## Acp7 – Acid phosphatase type 7, Mus musculus [Q8BX37]

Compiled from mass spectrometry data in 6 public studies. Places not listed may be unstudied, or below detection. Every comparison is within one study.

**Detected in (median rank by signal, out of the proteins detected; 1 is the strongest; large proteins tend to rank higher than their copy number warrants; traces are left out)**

- paw skin [#1900 of 6900 (2 studies, 1700 to 2100)]
- saliva [#1300 of 2700 (1 study)]
- stomach [#5300 of 8000 (2 studies, 5100 to 5600)]

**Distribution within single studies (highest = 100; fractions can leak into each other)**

- paw skin 100

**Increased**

- imiquimod with vehicle gel vs vehicle gel only [back skin of adult mice]: 3.2-fold (n=6)

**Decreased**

- zileuton vs vehicle gel, both with imiquimod [back skin of adult mice]: 1.6-fold (n=6)
- cligosiban vs vehicle gel, both with imiquimod [back skin of adult mice]: 1.7-fold (n=6)